# Proteins secreted by cultured wild-type mouse fibroblasts [1-192 of 2314]

Fibroblasts were isolated from wild-type mice and grown in culture, and the proteins released into the culture medium were analysed. Fibroblasts are the main producers of the skin's extracellular matrix, including collagens and the fibrillin-1 microfibrils that scaffold elastic fibres.

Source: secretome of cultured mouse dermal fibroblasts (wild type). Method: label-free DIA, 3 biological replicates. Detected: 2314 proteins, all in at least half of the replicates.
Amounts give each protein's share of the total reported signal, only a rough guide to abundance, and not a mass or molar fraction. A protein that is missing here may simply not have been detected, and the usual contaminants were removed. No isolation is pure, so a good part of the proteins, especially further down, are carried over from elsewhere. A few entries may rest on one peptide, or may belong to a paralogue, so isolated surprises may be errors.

• C-X-C motif chemokine 5 (Cxcl5)  11%
• Collagen alpha-1(I) chain (Col1a1)  5.5%
• SPARC (Sparc)  3.6%
• Collagen alpha-2(I) chain (Col1a2)  2.1%
• Actin, gamma-enteric smooth muscle (Actg2/Acta2/Acta1/…)  1.6%
• Peptidyl-prolyl cis-trans isomerase A (Ppia)  1.6%
• Biglycan (Bgn)  1.3%
• Protein S100-A6 (S100a6)  1.3%
• Actin, cytoplasmic 1 (Actb/Actg1)  1.3%
• Glutathione S-transferase omega-1 (Gsto1)  1.2%
• Nucleoside diphosphate kinase B (Nme2)  0.95%
• 14-3-3 protein epsilon (Ywhae)  0.78%
• Vimentin (Vim)  0.73%
• Alpha-actinin-4 (Actn4)  0.63%
• Beta-2-microglobulin (B2m)  0.62%
• Protein S100-A4 (S100a4)  0.61%
• Fibronectin (Fn1)  0.6%
• Fructose-bisphosphate aldolase A (Aldoa)  0.6%
• Phosphoglycerate mutase 1 (Pgam1)  0.58%
• L-lactate dehydrogenase A chain (Ldha)  0.57%
• Aspartyl aminopeptidase (Dnpep)  0.53%
• Calreticulin (Calr)  0.53%
• Thrombospondin-1 (Thbs1)  0.53%
• Filamin-A (Flna)  0.5%
• Peroxiredoxin-1 (Prdx1)  0.48%
• Fibulin-2 (Fbln2)  0.48%
• Galectin-1 (Lgals1)  0.47%
• Pigment epithelium-derived factor (Serpinf1)  0.44%
• Basement membrane-specific heparan sulfate proteoglycan core protein (Hspg2)  0.42%
• Pyruvate kinase PKM (Pkm)  0.42%
• Profilin-1 (Pfn1)  0.41%
• Collagen alpha-1(V) chain (Col5a1)  0.41%
• Procollagen C-endopeptidase enhancer 1 (Pcolce)  0.41%
• Transgelin (Tagln)  0.4%
• NPC intracellular cholesterol transporter 2 (Npc2)  0.39%
• Protein disulfide-isomerase A3 (Pdia3)  0.39%
• Ezrin (Ezr/Rdx/Msn)  0.39%
• Tropomyosin alpha-1 chain (Tpm1/Tpm3)  0.39%
• Heat shock cognate 71 kDa protein (Hspa8)  0.37%
• Macrophage migration inhibitory factor (Mif)  0.36%
• Cystatin-C (Cst3)  0.36%
• Collagen alpha-1(III) chain (Col3a1)  0.34%
• Serpin H1 (Serpinh1)  0.33%
• Thioredoxin (Txn)  0.33%
• Cofilin-1 (Cfl1/Cfl2)  0.33%
• Follistatin-related protein 1 (Fstl1)  0.32%
• Plasminogen activator inhibitor 1 (Serpine1)  0.32%
• Malate dehydrogenase, mitochondrial (Mdh2)  0.31%
• Extracellular matrix protein 1 (Ecm1)  0.31%
• Alpha-enolase (Eno1)  0.31%
• Periostin (Postn)  0.3%
• Calmodulin-1 (Calm1/Calm3/Calml3/…)  0.3%
• Calumenin (Calu)  0.28%
• Tropomyosin beta chain (Tpm2)  0.28%
• Insulin-like growth factor-binding protein 7 (Igfbp7)  0.28%
• Peptidyl-prolyl cis-trans isomerase FKBP1A (Fkbp1a)  0.27%
• Alpha-actinin-1 (Actn1)  0.27%
• Endoplasmic reticulum chaperone BiP (Hspa5)  0.26%
• Glyceraldehyde-3-phosphate dehydrogenase (Gapdh)  0.26%
• 14-3-3 protein gamma (Ywhag)  0.26%
• 14-3-3 protein zeta/delta (Ywhaz)  0.26%
• WD repeat-containing protein 1 (Wdr1)  0.26%
• Protein disulfide-isomerase (P4hb)  0.25%
• Phosphoglycerate kinase 1 (Pgk1)  0.25%
• Carboxypeptidase E (Cpe)  0.24%
• Gelsolin (Gsn)  0.24%
• Triosephosphate isomerase (Tpi1)  0.23%
• Tubulin alpha-1C chain (Tuba1c/Tuba8/Tuba3a/…)  0.23%
• Cathepsin B (Ctsb)  0.23%
• 72 kDa type IV collagenase (Mmp2)  0.22%
• LIM and SH3 domain protein 1 (Lasp1)  0.22%
• 10 kDa heat shock protein, mitochondrial (Hspe1)  0.22%
• Superoxide dismutase [Cu-Zn] (Sod1)  0.22%
• Fibrillin-1 (Fbn1)  0.22%
• Rab GDP dissociation inhibitor beta (Gdi2)  0.21%
• Lysosome-associated membrane glycoprotein 2 (Lamp2)  0.21%
• Transitional endoplasmic reticulum ATPase (Vcp)  0.21%
• Filamin-B (Flnb)  0.2%
• Elongation factor 2 (Eef2)  0.2%
• Fibulin-5 (Fbln5)  0.2%
• Tubulin beta-5 chain (Tubb5/Tubb4a/Tubb4b)  0.19%
• Nucleoside diphosphate kinase A (Nme1)  0.18%
• Peroxiredoxin-6 (Prdx6)  0.18%
• Reticulon-4 (Rtn4)  0.18%
• Metalloproteinase inhibitor 1 (Timp1)  0.18%
• Tropomyosin alpha-4 chain (Tpm4)  0.18%
• Prosaposin (Psap)  0.18%
• Endoplasmin (Hsp90b1)  0.18%
• Tubulin alpha-1B chain (Tuba1b/Tuba1c/Tuba8/…)  0.18%
• Insulin-like growth factor-binding protein 5 (Igfbp5)  0.18%
• Glucose-6-phosphate isomerase (Gpi)  0.18%
• Plectin (Plec)  0.18%
• Heat shock protein HSP 90-alpha (Hsp90aa1/Hsp90ab1)  0.18%
• Integral membrane protein 2B (Itm2b)  0.17%
• Caldesmon 1 (Cald1)  0.17%
• Phosphatidylethanolamine-binding protein 1 (Pebp1)  0.17%
• Collagen, type VI, alpha 3 (Col6a3)  0.16%
• Peroxiredoxin-2 (Prdx2)  0.16%
• Metalloproteinase inhibitor 2 (Timp2)  0.16%
• AHNAK nucleoprotein (desmoyokin) (Ahnak)  0.16%
• Nidogen-1 (Nid1)  0.16%
• Vinculin (Vcl)  0.16%
• Sulfhydryl oxidase 1 (Qsox1)  0.16%
• Polyubiquitin-B (Ubb/Uba52/Rps27a/…)  0.16%
• Ribonuclease 4 (Rnase4)  0.15%
• Transgelin-2 (Tagln2)  0.15%
• Nucleobindin-1 (Nucb1)  0.15%
• Laminin subunit beta-1 (Lamb1)  0.15%
• Malate dehydrogenase, cytoplasmic (Mdh1)  0.15%
• Collagen alpha-1(VI) chain (Col6a1)  0.15%
• Protein PRRC1 (Prrc1)  0.15%
• Protein disulfide-isomerase A6 (Pdia6)  0.15%
• Rho GDP-dissociation inhibitor 1 (Arhgdia)  0.14%
• Collagen alpha-1(XII) chain (Col12a1)  0.14%
• Collagen alpha-1(IV) chain (Col4a1)  0.14%
• Peptidyl-prolyl cis-trans isomerase FKBP10 (Fkbp10)  0.14%
• Prelamin-A/C (Lmna)  0.14%
• 6-phosphogluconate dehydrogenase, decarboxylating (Pgd)  0.14%
• Protein-lysine 6-oxidase (Lox)  0.14%
• Importin subunit beta-1 (Kpnb1)  0.14%
• Thrombospondin-2 (Thbs2)  0.14%
• Transcobalamin-2 (Tcn2)  0.14%
• Tenascin (Tnc)  0.14%
• Myosin-9 (Myh9)  0.13%
• Collagen alpha-2(V) chain (Col5a2)  0.13%
• Thioredoxin reductase 1, cytoplasmic (Txnrd1)  0.13%
• Fascin (Fscn1)  0.13%
• Collagen alpha-3(IV) chain (Col4a3)  0.12%
• Aspartate aminotransferase, cytoplasmic (Got1)  0.12%
• Vacuolar protein sorting-associated protein 26A (Vps26a)  0.12%
• Heat shock 70 kDa protein 4 (Hspa4)  0.12%
• Insulin-2 (Ins2)  0.12%
• Protein S100-A11 (S100a11)  0.12%
• F-actin-capping protein subunit alpha-2 (Capza2)  0.12%
• Cathepsin D (Ctsd)  0.12%
• Adapter Sh3bgrl (Sh3bgrl)  0.12%
• Eukaryotic initiation factor 4A-II (Eif4a2/Eif4a1)  0.12%
• Actin-related protein 2/3 complex subunit 3 (Arpc3)  0.11%
• Galectin-3-binding protein (Lgals3bp)  0.11%
• Myosin light polypeptide 6 (Myl6)  0.11%
• Reticulocalbin-3 (Rcn3)  0.11%
• Tubulin beta-2A chain (Tubb2a/Tubb5/Tubb2b/…)  0.11%
• Elongation factor 1-alpha 1 (Eef1a1)  0.11%
• Decorin (Dcn)  0.11%
• Aspartate aminotransferase, mitochondrial (Got2)  0.11%
• Small ribosomal subunit protein eS28 (Rps28)  0.11%
• Proteasome subunit beta type-1 (Psmb1)  0.11%
• Aldo-keto reductase family 1 member A1 (Akr1a1)  0.11%
• Translationally-controlled tumor protein (Tpt1)  0.11%
• Interleukin-1 receptor-like 1 (Il1rl1)  0.1%
• Versican core protein (Vcan)  0.1%
• Arginine--tRNA ligase, cytoplasmic (Rars1)  0.1%
• Laminin subunit gamma-1 (Lamc1)  0.1%
• Collagen alpha-2(VI) chain (Col6a2)  0.1%
• Tropomyosin 3, related sequence 7 (Tpm3-rs7)  0.099%
• Collagen alpha-2(IV) chain (Col4a2)  0.098%
• Peptidyl-prolyl cis-trans isomerase D (Ppid)  0.098%
• Ribonuclease inhibitor (Rnh1)  0.097%
• 14-3-3 protein beta/alpha (Ywhab)  0.097%
• Transaldolase (Taldo1)  0.095%
• Large ribosomal subunit protein P1 (Rplp1)  0.094%
• Large ribosomal subunit protein uL1 (Rpl10a)  0.093%
• Proteasome subunit alpha type-1 (Psma1)  0.092%
• Progranulin (Grn)  0.092%
• Thioredoxin domain-containing protein 5 (Txndc5)  0.091%
• Actin-related protein 2/3 complex subunit 4 (Arpc4)  0.091%
• Elongation factor 1-gamma (Eef1g)  0.091%
• Eukaryotic translation initiation factor 5A-2 (Eif5a2/Eif5a)  0.091%
• Tropomyosin alpha-3 chain (Tpm3)  0.09%
• Purine nucleoside phosphorylase (Pnp)  0.09%
• Glucosidase 2 subunit beta (Prkcsh)  0.089%
• EGF-containing fibulin-like extracellular matrix protein 2 (Efemp2)  0.089%
• Neutral alpha-glucosidase AB (Ganab)  0.088%
• T-complex protein 1 subunit alpha (Tcp1)  0.088%
• A-kinase anchor protein 12 (Akap12)  0.088%
• Parkinson disease protein 7 homolog (Park7)  0.088%
• Adenylate kinase 2, mitochondrial (Ak2)  0.087%
• Actin-related protein 2/3 complex subunit 2 (Arpc2)  0.087%
• GTP-binding nuclear protein Ran (Ran)  0.087%
• Angiopoietin-related protein 6 (Angptl6/Angptl2)  0.087%
• 6-phosphogluconolactonase (Pgls)  0.086%
• Procathepsin L (Ctsl)  0.086%
• Plastin-3 (Pls3)  0.085%
• Actin-related protein 2/3 complex subunit 5 (Arpc5)  0.084%
• CD44 antigen (Cd44)  0.084%
• Prolyl endopeptidase (Prep)  0.083%
• Actin-related protein 3 (Actr3)  0.082%
• Clathrin heavy chain 1 (Cltc)  0.082%
• Peroxiredoxin-4 (Prdx4)  0.081%
• Macrophage colony-stimulating factor 1 (Csf1)  0.08%
• Amyloid-beta precursor protein (App)  0.08%
• Reticulocalbin-1 (Rcn1)  0.08%

The chemokine Cxcl5 leads the list, followed by type I collagen chains and SPARC; biglycan also ranks high, and all of these except Cxcl5 are typical fibroblast matrix products. Many cytoplasmic proteins also rank high, such as actins, cyclophilin A and glycolytic enzymes, reflecting release or leakage from cells into conditioned medium.